## Ursocholic acid

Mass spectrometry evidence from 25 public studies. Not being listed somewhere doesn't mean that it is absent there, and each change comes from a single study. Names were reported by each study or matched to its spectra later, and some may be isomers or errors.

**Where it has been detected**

- feces (Homo sapiens)	5 studies
- urine (Homo sapiens)	4 studies
- blood serum (Mus musculus)	3 studies
- cecal contents (Mus musculus)	3 studies
- feces (Mus musculus)	2 studies
- blood plasma (Mus musculus)	2 studies
- colon contents (Mus musculus)	2 studies
- blood serum (Homo sapiens)	1 study
- small intestine contents (Mus musculus)	1 study
- cecal contents (Mus musculus with Bacteroides thetaiotaomicron with Collinsella aerofaciens with Eubacterium rectale with Parabacteroides distasonis with Edwardsiella tarda)	1 study
- cecal contents (Mus musculus with Bacteroides thetaiotaomicron with Collinsella aerofaciens with Eubacterium rectale with Parabacteroides distasonis with Edwardsiella tarda with Clostridium sporogenes)	1 study
- cecal contents (Mus musculus with Bacteroides thetaiotaomicron)	1 study
- cecal contents (Mus musculus with Clostridium sporogenes)	1 study
- feces (Mus musculus with Bacteroides thetaiotaomicron with Collinsella aerofaciens with Eubacterium rectale with Parabacteroides distasonis with Edwardsiella tarda)	1 study
- feces (Mus musculus with Bacteroides thetaiotaomicron with Collinsella aerofaciens with Eubacterium rectale with Parabacteroides distasonis with Edwardsiella tarda with Clostridium sporogenes)	1 study
- feces (Mus musculus with Bacteroides thetaiotaomicron)	1 study
- feces (Mus musculus with Clostridium sporogenes)	1 study
- blood serum (Mus musculus with Bacteroides thetaiotaomicron with Collinsella aerofaciens with Eubacterium rectale with Parabacteroides distasonis with Edwardsiella tarda)	1 study
- blood serum (Mus musculus with Bacteroides thetaiotaomicron)	1 study
- blood serum (Mus musculus with Clostridium sporogenes)	1 study
- blood serum (Mus musculus with Anaerostipes sp.)	1 study
- blood plasma (Mus musculus with Plasmodium chabaudi)	1 study
- liver (Mus musculus)	1 study
- cecal contents (Mus musculus with Lactiplantibacillus plantarum)	1 study
- colon mucosa (Mus musculus)	1 study
- stomach contents (Mus musculus)	1 study
- proximal small intestine contents (Mus musculus)	1 study
- mid small intestine contents (Mus musculus)	1 study
- distal small intestine contents (Mus musculus)	1 study
- rumen fluid (Ovis aries)	1 study
- blood plasma (Rattus norvegicus)	1 study
- feces (microbial community with Homo sapiens)	1 study

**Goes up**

- serum of adults with cholelithiasis vs serum of adults | cholelithiasis with Liver-Gallbladder Damp-Heat syndrome vs healthy | 1.7× (n=28)
- cecal contents of adult male Swiss Webster mice | five-member bacterial community vs germ-free | 5.1× (n=9)
- cecal contents of adult male Swiss Webster mice | six-member bacterial community vs germ-free | 8.8× (n=9)
- cecal contents of adult male Swiss Webster mice | Bacteroides thetaiotaomicron mono-colonization vs germ-free | 6.3× (n=4)
- cecal contents of adult male Swiss Webster mice | Clostridium sporogenes mono-colonization vs germ-free | 2.3× (n=4)
- feces of adult male Swiss Webster mice | six-member bacterial community vs germ-free | 26× (n=3)
- feces of adult male Swiss Webster mice | Bacteroides thetaiotaomicron mono-colonization vs germ-free | 11× (n=4)
- feces of adult male Swiss Webster mice | Clostridium sporogenes mono-colonization vs germ-free | 1.9× (n=4)
- human feces | colorectal adenoma vs healthy controls | 3× (n=30)
- liver of adult mice with AAV-mediated hepatocyte Cox10 deletion or floxed controls | Cox10 knockout vs Cox10 floxed control | 85× (n=5)

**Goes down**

- luminal contents of the cecum of C57BL/6 mice | amoxicillin vs vehicle | 110× (n=6)
- luminal contents of the colon of C57BL/6 mice | amoxicillin vs vehicle | 96× (n=5)
- luminal contents of the distal small intestine of C57BL/6 mice | amoxicillin vs vehicle | 16× (n=6)
- feces of healthy adult humans | centenarians vs young adults (21-55 years) | 22× (n=48)
- luminal contents of the mid small intestine of C57BL/6 mice | amoxicillin vs vehicle | 13× (n=6)
- luminal contents of the proximal small intestine of C57BL/6 mice | amoxicillin vs vehicle | 14× (n=6)
- luminal contents of the stomach of C57BL/6 mice | amoxicillin vs vehicle | 17× (n=6)